Mus musculus Cyb5d2 – Neuferricin

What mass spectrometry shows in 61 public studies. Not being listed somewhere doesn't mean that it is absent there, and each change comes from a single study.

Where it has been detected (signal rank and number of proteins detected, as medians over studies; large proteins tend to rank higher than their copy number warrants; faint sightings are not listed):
* cardiomyocytes — #2300 of 5500 (1 study)
* brown adipose tissue — #3000 of 6000 (4 studies, 1900 to 3500)
* retina — #3600 of 7700 (1 study)
* visceral adipose tissue — #3900 of 8700 (1 study)
* pancreatic islets — #3900 of 8400 (3 studies, 3300 to 5500)
* gonadal white adipocytes — #3800 of 7600 (1 study)
* skeletal muscle — #2800 of 4200 (4 studies, 1500 to 3800)
* epididymal white adipose tissue — #3600 of 6700 (2 studies, 3200 to 4100)
* liver-recruited macrophages — #3000 of 4600 (1 study)
* soleus muscle — #3200 of 5000 (2 studies, 2900 to 3400)
* liver — #3600 of 6400 (17 studies, middle half 3300 to 4400)
* adipose tissue — #3600 of 6500 (1 study)
* subcutaneous adipose tissue — #4200 of 8700 (1 study)
* cerebellum — #3500 of 5500 (1 study)
* microglia — #4000 of 6700 (4 studies, 3800 to 4900)
* dorsal root ganglion — #4700 of 8800 (2 studies, 4200 to 5200)
* heart — #3900 of 6000 (1 study)
* cortex — #4100 of 6700 (1 study)
* hippocampus — #4200 of 6800 (1 study)
* hepatocytes — #4400 of 7100 (2 studies, 3500 to 5200)
* kidney glomerulus — #5000 of 8800 (1 study)
* splenic red pulp macrophages — #4400 of 6400 (1 study)
* kidney — #5000 of 8300 (2 studies, 3700 to 6400)
* astrocytes — #4600 of 6800 (2 studies, 4300 to 4800)
* brain — #5300 of 8300 (3 studies, 5300 to 7200)
* glomeruli — #5800 of 9700 (1 study)
* striatum — #5900 of 8800 (1 study)
* cortical neurons — #5900 of 8600 (1 study)
* colon — #6000 of 8800 (1 study)
* primary neurons — #6200 of 9200 (1 study)

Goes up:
* 4 weeks vs 1 week of age — kidney of C57BL/6J mice — 1.6× (n=10)
* Coasy ASO vs control ASO, both on CDAHFD — liver of mice — 1.8× (n=6)
* NPLC0393 vs no NPLC0393, both with CCl4 — liver of male C57BL/6 mice — 1.4× (n=3)
* hepatocyte-specific Atg7 knockout vs control — cytoplasmic fraction of livers from 3-month-old C57BL/6 mice — 2.2×
* hepatocyte Atg7 knockout with p62 S351A vs control — cytoplasmic fraction of livers from 3-month-old C57BL/6 mice — 2.4×
* hepatocyte Atg7 knockout with p62 T352A vs control — cytoplasmic fraction of livers from 3-month-old C57BL/6 mice — 1.8×
* postnatal day 10 vs day 5 — oocytes isolated from mouse ovaries — 4.2× (n=6)
* zygotene vs leptotene spermatocytes — sorted male germ cells from mouse testis — quantified only in Zygotene (n=3)

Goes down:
* LPS and IL-4 (24 h) vs naive — CD19+ B cells sorted from lymph nodes of adult C57BL/6 mice — 2.6× (n=3)
* anti-CD40 (40 h) vs naive — B cells purified from lymph nodes of adult C57BL/6 mice — 4.8× (n=3)
* anti-CD40 + IL-4 (40 h) vs naive — B cells purified from lymph nodes of adult C57BL/6 mice — 2.7× (n=3)
* anti-IgM + anti-CD40 + IL-4 (40 h) vs naive — B cells purified from lymph nodes of adult C57BL/6 mice — 6.8× (n=3)
* anti-IgM + IL-4 (40 h) vs naive — B cells purified from lymph nodes of adult C57BL/6 mice — 6.1× (n=3)
* high-fat diet vs normal chow diet — interscapular brown adipose tissue of mice — 1.3× (n=4)
* Emc3 knockout vs floxed control — brown adipose tissue of mice — 1.8× (n=3)
* CD3/CD28 stimulation for 48 h vs not stimulated, Foxk1 knockout — CD8+ T cells from wild-type mice — 3× (n=4)
* LPS (24 h) vs untreated, in wild type cells — immortalized adult-derived mouse microglial (IMG) cells — 1.7× (n=3)
* CCl4 vs olive oil control — liver of male C57BL/6 mice — 1.5× (n=3)
* liver-specific Lonp1 knockout vs wild type — liver of mice — 2.1× (n=3)
* postnatal day 5 vs day 2 — oocytes isolated from mouse ovaries — 2.3× (n=6)
* high-fat diet vs control diet — visceral white adipose tissue of adult male C57BL/6 mice — 2.7× (n=6)

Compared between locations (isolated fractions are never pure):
* dorsal spinal cord vs dorsal root ganglia — Mus musculus — 1.6× lower (n=6)